== 4-hydroxy-tetrahydrodipicolinate reductase (dapB) in Mycobacterium tuberculosis ==

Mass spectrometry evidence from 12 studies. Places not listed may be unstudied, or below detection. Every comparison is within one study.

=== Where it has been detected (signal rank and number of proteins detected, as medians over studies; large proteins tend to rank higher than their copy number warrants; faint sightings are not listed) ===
* cultured cells	no. 510 of 2000 (11 studies, middle half 430 to 640)

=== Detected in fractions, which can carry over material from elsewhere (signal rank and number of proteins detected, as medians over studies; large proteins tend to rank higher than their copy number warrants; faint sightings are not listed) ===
* cultured cells, culture medium	no. 150 of 760 (2 studies, 110 to 190)

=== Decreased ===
* culture filtrate of Mycobacterium tuberculosis clinical isolate S169 cultures | acid stress pH 4.5 vs pH 6.5 | 7.3x (n=3)